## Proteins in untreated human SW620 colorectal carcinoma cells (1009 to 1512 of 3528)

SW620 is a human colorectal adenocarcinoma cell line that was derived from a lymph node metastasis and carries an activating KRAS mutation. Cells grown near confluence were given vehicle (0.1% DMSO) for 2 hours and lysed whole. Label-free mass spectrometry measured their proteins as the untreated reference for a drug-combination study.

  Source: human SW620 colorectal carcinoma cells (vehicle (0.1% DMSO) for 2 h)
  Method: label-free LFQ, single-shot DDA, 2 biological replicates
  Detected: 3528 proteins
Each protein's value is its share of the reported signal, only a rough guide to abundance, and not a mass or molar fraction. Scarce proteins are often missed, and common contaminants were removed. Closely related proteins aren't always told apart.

| rank | gene | amount (ppm) |
| --- | --- | --- |
| 1009 | RNPEP | 130 |
| 1010 | DNAJA2 | 130 |
| 1011 | TSN | 130 |
| 1012 | UBE2D3/UBE2D2 | 130 |
| 1013 | PRKAR1A | 130 |
| 1014 | ATP5PF | 130 |
| 1015 | EIF4E | 130 |
| 1016 | MACROD1 | 130 |
| 1017 | BIN1 | 130 |
| 1018 | VPS16 | 130 |
| 1019 | RNPS1 | 130 |
| 1020 | POLR2B | 130 |
| 1021 | TXNDC12 | 130 |
| 1022 | VTA1 | 130 |
| 1023 | LIG1 | 130 |
| 1024 | CARS1 | 130 |
| 1025 | NDUFS1 | 130 |
| 1026 | COPS4 | 130 |
| 1027 | MAT2B | 130 |
| 1028 | NNT | 130 |
| 1029 | ECI1 | 130 |
| 1030 | UBE2M | 130 |
| 1031 | GFM1 | 130 |
| 1032 | CTBP1 | 130 |
| 1033 | UBE2V1 | 130 |
| 1034 | PBDC1 | 130 |
| 1035 | ABCF2 | 130 |
| 1036 | SUPT5H | 130 |
| 1037 | STK26 | 130 |
| 1038 | COX5B | 130 |
| 1039 | PSPH | 130 |
| 1040 | DYNC1LI1 | 130 |
| 1041 | SARS1 | 130 |
| 1042 | SGTA | 130 |
| 1043 | SLC7A5 | 130 |
| 1044 | ELOB | 120 |
| 1045 | DTYMK | 120 |
| 1046 | DBNL | 120 |
| 1047 | GNPDA1 | 120 |
| 1048 | COPS2 | 120 |
| 1049 | PQBP1 | 120 |
| 1050 | SEC24C | 120 |
| 1051 | MSH6 | 120 |
| 1052 | PRRC2C | 120 |
| 1053 | ABCF1 | 120 |
| 1054 | TCOF1 | 120 |
| 1055 | SBDS | 120 |
| 1056 | DDT/DDTL | 120 |
| 1057 | OPA1 | 120 |
| 1058 | QDPR | 120 |
| 1059 | TERF2IP | 120 |
| 1060 | ARHGAP18 | 120 |
| 1061 | GGH | 120 |
| 1062 | DSG2 | 120 |
| 1063 | CHMP4B | 120 |
| 1064 | SRI | 120 |
| 1065 | SEC23B | 120 |
| 1066 | CYCS | 120 |
| 1067 | IDH3B | 120 |
| 1068 | TAX1BP3 | 120 |
| 1069 | RPS6KA3 | 120 |
| 1070 | EHD1 | 120 |
| 1071 | ECPAS | 120 |
| 1072 | ARHGAP1 | 120 |
| 1073 | ATOX1 | 120 |
| 1074 | CYFIP1 | 120 |
| 1075 | GNB2 | 120 |
| 1076 | SNX1 | 120 |
| 1077 | TMOD3 | 120 |
| 1078 | SCRN1 | 120 |
| 1079 | GSTK1 | 120 |
| 1080 | ATP5PB | 120 |
| 1081 | PDS5A | 120 |
| 1082 | TOMM22 | 120 |
| 1083 | WBP11 | 120 |
| 1084 | CUL1 | 120 |
| 1085 | TKFC | 120 |
| 1086 | NAPA | 120 |
| 1087 | GRHPR | 120 |
| 1088 | FXR1 | 120 |
| 1089 | SART1 | 120 |
| 1090 | SFXN1 | 120 |
| 1091 | NAA50 | 120 |
| 1092 | CLTA | 120 |
| 1093 | EPHA2 | 120 |
| 1094 | S100A16 | 120 |
| 1095 | CSTF1 | 110 |
| 1096 | TOP1 | 110 |
| 1097 | KPNA4 | 110 |
| 1098 | TNKS1BP1 | 110 |
| 1099 | LYPLA1 | 110 |
| 1100 | TP53 | 110 |
| 1101 | DNAJC9 | 110 |
| 1102 | LARP1 | 110 |
| 1103 | XPNPEP1 | 110 |
| 1104 | CKS1B | 110 |
| 1105 | TXNRD1 | 110 |
| 1106 | KLC1 | 110 |
| 1107 | CHERP | 110 |
| 1108 | SQOR | 110 |
| 1109 | AHCYL1 | 110 |
| 1110 | MRPL13 | 110 |
| 1111 | PMPCA | 110 |
| 1112 | RHOG | 110 |
| 1113 | SLC1A5 | 110 |
| 1114 | USP9X | 110 |
| 1115 | BZW1 | 110 |
| 1116 | ITGB1 | 110 |
| 1117 | TWF2 | 110 |
| 1118 | PPP2R2A | 110 |
| 1119 | FTSJ3 | 110 |
| 1120 | GPS1 | 110 |
| 1121 | GNPNAT1 | 110 |
| 1122 | COPS3 | 110 |
| 1123 | EFHD2 | 110 |
| 1124 | MACF1 | 110 |
| 1125 | SCFD1 | 110 |
| 1126 | CTSB | 110 |
| 1127 | SLC12A2 | 110 |
| 1128 | AP3B1 | 110 |
| 1129 | WDR77 | 110 |
| 1130 | RRP12 | 110 |
| 1131 | PIN4 | 110 |
| 1132 | NPLOC4 | 110 |
| 1133 | PRPF4 | 110 |
| 1134 | CPNE1 | 110 |
| 1135 | UBE2T | 110 |
| 1136 | H2AC6/H2AC25/H2AC4/… | 110 |
| 1137 | SDF4 | 110 |
| 1138 | DCPS | 110 |
| 1139 | AKR1A1 | 110 |
| 1140 | PSMB3 | 110 |
| 1141 | VBP1 | 110 |
| 1142 | CAPG | 110 |
| 1143 | ALDH1B1 | 110 |
| 1144 | UBQLN1 | 110 |
| 1145 | DECR1 | 110 |
| 1146 | HSDL2 | 110 |
| 1147 | DNAJB11 | 110 |
| 1148 | NDUFA8 | 110 |
| 1149 | TFG | 110 |
| 1150 | MBNL1 | 110 |
| 1151 | TMED10 | 110 |
| 1152 | IGBP1 | 110 |
| 1153 | ERO1A | 110 |
| 1154 | RFC2 | 110 |
| 1155 | RAB5C | 100 |
| 1156 | PYM1 | 100 |
| 1157 | BPNT1 | 100 |
| 1158 | MRPS22 | 100 |
| 1159 | BOP1 | 100 |
| 1160 | AKR1B1 | 100 |
| 1161 | SUCLA2 | 100 |
| 1162 | AP2A1 | 100 |
| 1163 | YTHDF2 | 100 |
| 1164 | TPM2 | 100 |
| 1165 | LSM6 | 100 |
| 1166 | FKBP5 | 100 |
| 1167 | MCMBP | 100 |
| 1168 | LMCD1 | 100 |
| 1169 | RAB2A | 100 |
| 1170 | PPP5C | 100 |
| 1171 | RPAP3 | 100 |
| 1172 | AP2M1 | 100 |
| 1173 | PTPN11 | 100 |
| 1174 | PTBP3 | 100 |
| 1175 | SQSTM1 | 100 |
| 1176 | MTHFD2 | 100 |
| 1177 | DHX30 | 100 |
| 1178 | PCYT1A | 100 |
| 1179 | DNMT1 | 100 |
| 1180 | RTN4 | 100 |
| 1181 | GNAT3 | 100 |
| 1182 | TBL3 | 100 |
| 1183 | TUBB3 | 100 |
| 1184 | BLMH | 100 |
| 1185 | ROCK2 | 100 |
| 1186 | RPN2 | 100 |
| 1187 | SRPK1 | 99 |
| 1188 | COPZ1 | 99 |
| 1189 | METAP1 | 99 |
| 1190 | NOC2L | 99 |
| 1191 | PFDN1 | 99 |
| 1192 | OGDH | 98 |
| 1193 | LIMS1 | 98 |
| 1194 | CD9 | 98 |
| 1195 | ABHD10 | 98 |
| 1196 | TBRG4 | 98 |
| 1197 | PPIL1 | 98 |
| 1198 | DHX38 | 98 |
| 1199 | NUFIP2 | 98 |
| 1200 | SRRM1 | 97 |
| 1201 | SON | 97 |
| 1202 | CPSF7 | 97 |
| 1203 | COX6A1 | 96 |
| 1204 | COX6C | 96 |
| 1205 | GORASP2 | 96 |
| 1206 | TWF1 | 96 |
| 1207 | RPS6KA1 | 95 |
| 1208 | TIMM44 | 95 |
| 1209 | NMT1 | 95 |
| 1210 | SUPT6H | 95 |
| 1211 | CCDC6 | 95 |
| 1212 | GNAI3 | 95 |
| 1213 | TRMT10C | 95 |
| 1214 | AK1 | 95 |
| 1215 | CLPX | 94 |
| 1216 | MRPS7 | 94 |
| 1217 | CSNK2A2 | 94 |
| 1218 | VPS26A | 93 |
| 1219 | CIAO1 | 93 |
| 1220 | XPO7 | 93 |
| 1221 | SRSF11 | 93 |
| 1222 | TTC1 | 92 |
| 1223 | TPD52 | 92 |
| 1224 | HSPBP1 | 92 |
| 1225 | NDUFA4 | 92 |
| 1226 | RBM22 | 92 |
| 1227 | LUC7L3 | 92 |
| 1228 | SEC31A | 92 |
| 1229 | MCTS1 | 92 |
| 1230 | VPS29 | 92 |
| 1231 | CUL4A | 92 |
| 1232 | DDX27 | 92 |
| 1233 | CTSZ | 92 |
| 1234 | NOB1 | 92 |
| 1235 | COPS6 | 92 |
| 1236 | BCAS2 | 92 |
| 1237 | RBM26 | 91 |
| 1238 | IPO4 | 91 |
| 1239 | COTL1 | 91 |
| 1240 | DDOST | 91 |
| 1241 | CLINT1 | 91 |
| 1242 | MYDGF | 91 |
| 1243 | PIN1 | 90 |
| 1244 | ADNP | 90 |
| 1245 | TST | 90 |
| 1246 | GTPBP4 | 90 |
| 1247 | NOP16 | 90 |
| 1248 | ACO1 | 90 |
| 1249 | TMX1 | 90 |
| 1250 | CPT1A | 89 |
| 1251 | UMPS | 89 |
| 1252 | PFDN6 | 89 |
| 1253 | GBE1 | 89 |
| 1254 | PCYT2 | 89 |
| 1255 | PSMD5 | 89 |
| 1256 | CYC1 | 89 |
| 1257 | PKP2 | 89 |
| 1258 | BCCIP | 88 |
| 1259 | ZC3HAV1 | 88 |
| 1260 | VAMP8 | 88 |
| 1261 | RFC5 | 88 |
| 1262 | SUCLG1 | 88 |
| 1263 | MRPL15 | 88 |
| 1264 | NHP2 | 88 |
| 1265 | CIRBP | 88 |
| 1266 | ZC3H14 | 88 |
| 1267 | LSM4 | 88 |
| 1268 | POLR2A | 88 |
| 1269 | MIS12 | 88 |
| 1270 | PLRG1 | 88 |
| 1271 | GPT2 | 88 |
| 1272 | ALDH1A1 | 87 |
| 1273 | CTPS2 | 87 |
| 1274 | ANXA1 | 87 |
| 1275 | STAG2 | 86 |
| 1276 | HEXB | 86 |
| 1277 | PDE12 | 86 |
| 1278 | UHRF1 | 86 |
| 1279 | GTF2F2 | 85 |
| 1280 | RBM17 | 85 |
| 1281 | UBTF | 85 |
| 1282 | XPO5 | 85 |
| 1283 | FAM136A | 85 |
| 1284 | SNX3 | 85 |
| 1285 | NUP62 | 85 |
| 1286 | PRPF40A | 85 |
| 1287 | HBS1L | 85 |
| 1288 | MYO1D | 85 |
| 1289 | CUL4B | 84 |
| 1290 | TSFM | 84 |
| 1291 | SPR | 84 |
| 1292 | SUCLG2 | 84 |
| 1293 | WDR5 | 84 |
| 1294 | GAR1 | 84 |
| 1295 | PPIH | 84 |
| 1296 | SH3BGRL | 84 |
| 1297 | CNOT1 | 83 |
| 1298 | HDAC1 | 83 |
| 1299 | SH3BGRL3 | 83 |
| 1300 | EHD4 | 83 |
| 1301 | KPNA1 | 83 |
| 1302 | NLN | 83 |
| 1303 | ENSA | 82 |
| 1304 | UQCRB | 82 |
| 1305 | LIN7C/LIN7A | 82 |
| 1306 | POP1 | 82 |
| 1307 | PPP1CB | 81 |
| 1308 | TIAL1 | 81 |
| 1309 | TRMT6 | 81 |
| 1310 | KDM1A | 81 |
| 1311 | RRM2 | 81 |
| 1312 | ELP1 | 81 |
| 1313 | VRK1 | 81 |
| 1314 | GNAS | 81 |
| 1315 | UBXN1 | 81 |
| 1316 | COPS5 | 81 |
| 1317 | SNAP29 | 81 |
| 1318 | IST1 | 80 |
| 1319 | NUP133 | 80 |
| 1320 | BYSL | 80 |
| 1321 | SMCHD1 | 80 |
| 1322 | ECHDC1 | 80 |
| 1323 | MYCBP | 80 |
| 1324 | TYMS | 80 |
| 1325 | SNRPB2 | 79 |
| 1326 | DENR | 79 |
| 1327 | EMG1 | 79 |
| 1328 | EIF2B1 | 79 |
| 1329 | NUP85 | 79 |
| 1330 | EEF1E1 | 79 |
| 1331 | UBE2O | 79 |
| 1332 | PDHX | 79 |
| 1333 | RNF40 | 78 |
| 1334 | ARPC1A | 78 |
| 1335 | HEATR1 | 78 |
| 1336 | SNX12 | 78 |
| 1337 | POLR1C | 78 |
| 1338 | SF3B6 | 78 |
| 1339 | SF3B4 | 78 |
| 1340 | POLDIP2 | 78 |
| 1341 | NUP37 | 78 |
| 1342 | SNX2 | 77 |
| 1343 | ACBD3 | 77 |
| 1344 | RDX | 77 |
| 1345 | UBAP2 | 77 |
| 1346 | POF1B | 77 |
| 1347 | SERPINB6 | 77 |
| 1348 | LMAN1 | 77 |
| 1349 | PHPT1 | 77 |
| 1350 | IPO9 | 77 |
| 1351 | SF3A2 | 76 |
| 1352 | AGL | 76 |
| 1353 | DNAJC2 | 76 |
| 1354 | CRK | 76 |
| 1355 | UFC1 | 76 |
| 1356 | YAP1 | 76 |
| 1357 | NCAPH | 76 |
| 1358 | HADH | 76 |
| 1359 | MRPL3 | 76 |
| 1360 | PPP4R2 | 76 |
| 1361 | ILK | 76 |
| 1362 | VSNL1 | 75 |
| 1363 | GRWD1 | 75 |
| 1364 | PUS7 | 75 |
| 1365 | SAR1A | 75 |
| 1366 | ARFIP1 | 75 |
| 1367 | SMARCE1 | 75 |
| 1368 | ABHD14B | 75 |
| 1369 | SMARCA4 | 75 |
| 1370 | HMGN1 | 75 |
| 1371 | USP10 | 75 |
| 1372 | PAIP1 | 75 |
| 1373 | LSM2 | 75 |
| 1374 | HSPA4L | 74 |
| 1375 | GPKOW | 74 |
| 1376 | NUDT4 | 74 |
| 1377 | CEBPZ | 74 |
| 1378 | ACOT1/ACOT2 | 74 |
| 1379 | CARHSP1 | 74 |
| 1380 | GEMIN5 | 73 |
| 1381 | MYO1C | 73 |
| 1382 | MRPL37 | 73 |
| 1383 | SARS2 | 73 |
| 1384 | CMPK1 | 73 |
| 1385 | UFD1 | 73 |
| 1386 | IGF2BP2 | 72 |
| 1387 | ACAA1 | 72 |
| 1388 | NIBAN2 | 72 |
| 1389 | TBCB | 72 |
| 1390 | HEXIM1 | 72 |
| 1391 | CHDH | 72 |
| 1392 | MAGED2 | 72 |
| 1393 | AKAP8 | 72 |
| 1394 | DDX56 | 72 |
| 1395 | PSME3IP1 | 72 |
| 1396 | TICAM2/TMED7 | 72 |
| 1397 | NUP50 | 72 |
| 1398 | OGT | 72 |
| 1399 | VAC14 | 72 |
| 1400 | BCKDHA | 71 |
| 1401 | NKRF | 71 |
| 1402 | DHFR | 71 |
| 1403 | PLP2 | 71 |
| 1404 | RANBP3 | 71 |
| 1405 | PFN2 | 71 |
| 1406 | DDX54 | 71 |
| 1407 | PRMT3 | 71 |
| 1408 | ENAH | 71 |
| 1409 | TSR1 | 71 |
| 1410 | CMAS | 71 |
| 1411 | NUBP2 | 71 |
| 1412 | MIX23 | 71 |
| 1413 | CTNNBL1 | 70 |
| 1414 | DDX49 | 70 |
| 1415 | PELP1 | 70 |
| 1416 | ATP6V1E1/ATP6V1E2 | 70 |
| 1417 | LETM1 | 70 |
| 1418 | SHMT1 | 70 |
| 1419 | CD2AP | 70 |
| 1420 | PPP1R8 | 70 |
| 1421 | PFKL | 70 |
| 1422 | ARID1A | 70 |
| 1423 | CYRIB | 70 |
| 1424 | PPFIBP1 | 70 |
| 1425 | COX17 | 69 |
| 1426 | CD59 | 69 |
| 1427 | TMED9 | 69 |
| 1428 | PPT1 | 69 |
| 1429 | PFDN4 | 69 |
| 1430 | AP1B1 | 69 |
| 1431 | YLPM1 | 69 |
| 1432 | APPL1 | 69 |
| 1433 | NCAPG | 69 |
| 1434 | PIH1D1 | 69 |
| 1435 | TRIP13 | 68 |
| 1436 | DBI | 68 |
| 1437 | CD81 | 68 |
| 1438 | MRPS34 | 68 |
| 1439 | MRPL1 | 68 |
| 1440 | GET3 | 68 |
| 1441 | SMARCC2 | 68 |
| 1442 | THOC2 | 68 |
| 1443 | PSIP1 | 68 |
| 1444 | THYN1 | 68 |
| 1445 | GPD2 | 68 |
| 1446 | PPP1R12A | 67 |
| 1447 | CCDC86 | 67 |
| 1448 | SRSF10 | 67 |
| 1449 | CRKL | 67 |
| 1450 | PPP6C | 67 |
| 1451 | HMBS | 67 |
| 1452 | GSN | 67 |
| 1453 | DFFA | 67 |
| 1454 | PDCD10 | 67 |
| 1455 | WDR36 | 67 |
| 1456 | STK38L | 67 |
| 1457 | PSMG2 | 67 |
| 1458 | RPRD1B | 66 |
| 1459 | APIP | 66 |
| 1460 | PPA2 | 66 |
| 1461 | VPS4A | 66 |
| 1462 | BAIAP2 | 66 |
| 1463 | SLC25A11 | 66 |
| 1464 | RFC4 | 66 |
| 1465 | SLC25A13 | 66 |
| 1466 | ARFGAP2 | 65 |
| 1467 | ECI2 | 65 |
| 1468 | PPP1R7 | 65 |
| 1469 | LAS1L | 65 |
| 1470 | TNPO3 | 65 |
| 1471 | SDHB | 65 |
| 1472 | LANCL1 | 65 |
| 1473 | CALD1 | 65 |
| 1474 | USP39 | 65 |
| 1475 | EIF2B2 | 65 |
| 1476 | MPST | 65 |
| 1477 | SNW1 | 65 |
| 1478 | TACO1 | 65 |
| 1479 | MRPL45 | 65 |
| 1480 | RTF2 | 65 |
| 1481 | RPA3 | 65 |
| 1482 | STK24 | 64 |
| 1483 | POLR2H | 64 |
| 1484 | CBX1 | 64 |
| 1485 | TM9SF2 | 64 |
| 1486 | HPCAL1 | 64 |
| 1487 | CKS2 | 64 |
| 1488 | SPTBN2 | 64 |
| 1489 | WDR74 | 64 |
| 1490 | PSMF1 | 64 |
| 1491 | NUP153 | 64 |
| 1492 | SNX5 | 64 |
| 1493 | SEC23IP | 63 |
| 1494 | CENPV | 63 |
| 1495 | SEC23A | 63 |
| 1496 | DRG1 | 63 |
| 1497 | PSMD9 | 63 |
| 1498 | RBM10 | 63 |
| 1499 | RBX1 | 63 |
| 1500 | PDXK | 63 |
| 1501 | RAD21 | 63 |
| 1502 | NAXE | 63 |
| 1503 | GATAD2A | 63 |
| 1504 | LSM3 | 63 |
| 1505 | IRGQ | 62 |
| 1506 | PTK7 | 62 |
| 1507 | EXOSC7 | 62 |
| 1508 | CTBP2 | 62 |
| 1509 | PMM2 | 62 |
| 1510 | TTN | 62 |
| 1511 | AASDHPPT | 62 |
| 1512 | FLII | 62 |